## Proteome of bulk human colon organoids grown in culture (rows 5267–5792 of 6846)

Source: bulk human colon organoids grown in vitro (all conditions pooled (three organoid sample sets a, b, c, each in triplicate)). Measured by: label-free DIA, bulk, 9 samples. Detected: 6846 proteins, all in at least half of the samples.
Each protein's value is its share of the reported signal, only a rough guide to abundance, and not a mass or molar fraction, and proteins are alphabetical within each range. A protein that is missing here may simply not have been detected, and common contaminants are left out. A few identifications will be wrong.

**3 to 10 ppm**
• ABHD16A
• ABHD17B
• ABITRAM
• ACOT9
• ACOX2
• ACSM4
• ACTR5
• ADA
• ADAM8
• ADGRG1
• ADGRG7
• ADO
• AFMID
• AGO1
• AGPAT1
• AKAP10
• AKT1
• AKT2
• ALDH1L1
• ALDH5A1
• ALOX5
• AMD1
• ANKRD49
• ANKZF1
• ANO10
• AP4M1
• APAF1
• APBB2
• APOBEC3C
• APOOL
• ARB2A
• ARG2
• ARHGDIB
• ARMC8
• ARVCF
• ASAP1
• ATG4B
• ATP10B
• ATP2C1
• ATP6V0D2
• ATXN1L
• AUP1
• BAHCC1
• BCLAF3
• BHMT
• BLNK
• BMP4
• BMP7
• BMS1
• BOD1
• BRAF
• BRAP
• BRD9
• BRF1
• BSPRY
• BTBD8
• BTN3A3
• BYSL
• C17orf75
• C1GALT1
• C1orf174
• C8orf82
• CCDC149
• CCDC93
• CCNT2
• CD81
• CD99L2
• CDC16
• CDC23
• CDC37L1
• CDK13
• CDK16
• CDK19
• CDK2
• CDK6
• CDK7
• CDKN2A
• CDKN2B
• CDKN2C
• CENPX
• CEP170
• CEP192
• CEP55
• CEPT1
• CFL2
• CHAC2
• CHD1
• CHST5
• CIR1
• CLCN7
• CLEC16A
• CLPTM1
• CLTCL1
• CMPK2
• CNOT8
• CNST
• COMMD4
• COPRS
• COQ7
• COX6A1
• CPQ
• CRABP1
• CRLF3
• CRYM
• CRYZL1
• CSPG4
• CTDSPL2
• CTU2
• CXorf38
• CYP2S1
• CYP4F12
• DCAF10
• DCK
• DCUN1D5
• DDX20
• DDX49
• DHCR24
• DHPS
• DHX30
• DHX32
• DHX37
• DICER1
• DIMT1
• DMAC2
• DMAC2L
• DMXL2
• DNAAF10
• DNASE1L1
• DOCK9
• DPCD
• DTX3L
• DUS3L
• ECT2
• EEIG1
• EI24
• ELAPOR1
• ELMO2
• ELP5
• EMC6
• ENTPD6
• EPHB3
• EPN2
• ERN2
• ERVK3-1
• EXOC6B
• EXOSC5
• FAM120B
• FAM133B
• FAM25A/FAM25C/FAM25G
• FAM3A
• FAM98A
• FARP1
• FKBP11
• FKBP7
• FRG1
• FTSJ1
• FUT11
• GAB2
• GEMIN4
• GIMAP8
• GLB1L2
• GLCE
• GLT8D1
• GLYCTK
• GNG10
• GNL2
• GNPDA2
• GPATCH2
• GPC1
• GPC4
• GPCPD1
• GRB7
• GSK3A
• GSPT2
• GTF3C4
• HAUS6
• HDAC3
• HDAC4
• HEATR5B
• HELLS
• HEMK2
• HINT3
• HIP1
• HIRIP3
• HLTF
• HNF1B
• HPF1
• HPSE
• HS3ST1
• HTRA1
• IFIT5
• IFT56
• IFT74
• IMPACT
• ING5
• INO80E
• INTS1
• INTS10
• INTS4
• INTS5
• IPO11
• IQSEC2
• IRF2BP1
• IRF2BPL
• IRF9
• ITPKA
• JMJD1C
• JMJD6
• JMJD7
• JOSD1
• JUN
• KANK2
• KANK4
• KAT6A
• KCNH2
• KCNN4
• KCTD5
• KCTD9
• KDM4A
• KDM4B
• KIF16B
• KIF21A
• KIF4A
• LAGE3
• LATS1
• LIN54
• LIPA
• LIPH
• LLGL1
• LMCD1
• LOXL3
• LRCH1
• LY6D
• MAD2L1BP
• MADD
• MAML2
• MAN1B1
• MAOB
• MAP3K5
• MAP3K7
• MAP7D2
• MAST4
• MCMBP
• MCRIP2
• MED15
• MED30
• MEF2D
• METTL13
• METTL16
• MGME1
• MIB1
• MICALL1
• MICU2
• MINDY3
• MKRN1
• MLXIP
• MOCOS
• MRM3
• MRPL30
• MRPL35
• MRPL48
• MRPS14
• MRPS24
• MRPS9
• MTA1
• MTMR2
• MTMR6
• MTOR
• MTR
• MVB12A
• N4BP1
• NAA30
• NADK
• NARF
• NBEAL1
• NCKIPSD
• NECTIN4
• NEK3
• NF1
• NFAT5
• NFYA
• NGDN
• NGLY1
• NIP7
• NISCH
• NLE1
• NLRX1
• NME6
• NMNAT1
• NOL11
• NOL9
• NOP10
• NOP9
• NPEPL1
• NPHP1
• NR2C2
• NRP1
• NSA2
• NT5DC2
• NUBP2
• OASL
• OVCA2
• P2RX4
• PACS2
• PAFAH2
• PALM3
• PANK3
• PAXBP1
• PBK
• PDE5A
• PDE6D
• PDPR
• PDSS2
• PEAK1
• PELP1
• PFKFB3
• PGM2L1
• PHKA2
• PHKG2
• PI4KA
• PIK3R1
• PIK3R4
• PIP4K2A
• PITPNM1
• PLCG1
• PLEKHG6
• PMPCA
• POLE4
• POLR1A
• POLR1E
• POLR1F
• POLR2G
• POLR3D
• POLR3F
• POLR3G
• POLR3H
• PPARG
• PPM1F
• PPM1L
• PPP1R37
• PPWD1
• PRDM10
• PRKAB2
• PRKACB
• PRKCI
• PRMT3
• PROS1
• PRPF38A
• PRR12
• PRTN3
• PTPN2
• PTPRB
• PTRH1
• PUM3
• PUS1
• QTRT1
• RAB33B
• RAB8B
• RABGAP1L
• RAD1
• RALGAPB
• RANBP10
• RAP2A
• RAP2C
• RAPGEF6
• RBFA
• RBM15B
• RBMS2
• RDX
• REEP3
• REL
• REXO4
• RFC1
• RGPD1/RGPD2
• RHOB
• RICTOR
• RIF1
• RILPL1
• RIMOC1
• RLIG1
• RMC1
• RMDN2
• RNF11
• RNF128
• RNF169
• RPL22L1
• RPP25L
• RPP38
• RPS6KA4
• RPUSD2
• RRP36
• RRP7A
• RTN4IP1
• RXRB
• SAMD1
• SAMD9
• SCG5
• SDSL
• SEC11C
• SECTM1
• SEH1L
• SELENOM
• SEMA3B
• SERF2
• SETD1A
• SGF29
• SGK2
• SH3RF1
• SIGIRR
• SIPA1L2
• SIRT2
• SLBP
• SLC12A9
• SLC27A3
• SLC35E1
• SLC3A1
• SLX9
• SMAD3
• SMARCB1
• SMC5
• SNX25
• SNX30
• SPAG1
• SPG11
• SPICE1
• SPRY4
• SRCAP
• SRGAP1
• STAG1
• STAMBPL1
• STAU2
• STEEP1
• STX19
• STXBP1
• STYK1
• SUDS3
• SUPV3L1
• SVIP
• TACC3
• TBC1D8B
• TBL3
• TCF25
• TCF7L2
• TCIRG1
• TCP11L2
• TENT4B
• TFPT
• THG1L
• TIMM17B
• TMCC1
• TMEM135
• TMEM179B
• TMEM238
• TMEM9
• TMEM92
• TMOD1
• TMUB1
• TNFRSF10B
• TNS4
• TOR2A
• TRAF2
• TRAPPC10
• TRAPPC2/TRAPPC2B
• TRAPPC9
• TREH
• TRIM15
• TRIM26
• TRIM47
• TRMT1L
• TRMT61A
• TRRAP
• TSC22D3
• TSPAN15
• TTC39A
• TUBB2B
• TUBGCP3
• TXLNG
• TXNDC15
• TXNIP
• UBA7
• UBE2J1
• UGT2B4
• UNC119
• UNC13B
• UPF3A
• UQCC4
• USE1
• USP11
• USP19
• USP3
• USP40
• USP48
• UTP4
• UXS1
• VAV2
• VEZT
• VHL
• VPS26C
• VPS37B
• VPS45
• VPS52
• WASHC4
• WDR3
• WDR36
• WDR37
• WDR46
• WDR5
• WDR74
• WDR89
• WDR91
• WWP2
• XPO5
• YAE1
• YEATS4
• YIPF6
• YTHDC2
• ZC3H8
• ZC3HC1
• ZDHHC13
• ZG16B
• ZHX2
• ZMPSTE24
• ZNF106
• ZNF512
• ZNF629
• ZNF687